# PA0392, Uncharacterized protein PA0392 in Pseudomonas aeruginosa

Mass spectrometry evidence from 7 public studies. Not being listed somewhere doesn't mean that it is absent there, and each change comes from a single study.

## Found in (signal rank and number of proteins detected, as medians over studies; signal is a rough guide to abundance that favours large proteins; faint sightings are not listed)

• cultured cells (Pseudomonas aeruginosa with Pseudomonas phage WCHPA-P1): #510 of 3400 (1 study)
• cultured cells (Pseudomonas aeruginosa with Pseudomonas phage phiKZ): #950 of 2700 (1 study)
• cultured cells: #1500 of 3800 (5 studies, 580 to 2200)

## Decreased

• hydrogen peroxide (2 h) vs untreated 2 h control [Pseudomonas aeruginosa clinical isolate LESB58 grown in cation-adjusted Mueller-Hinton broth]: 11x (n=4)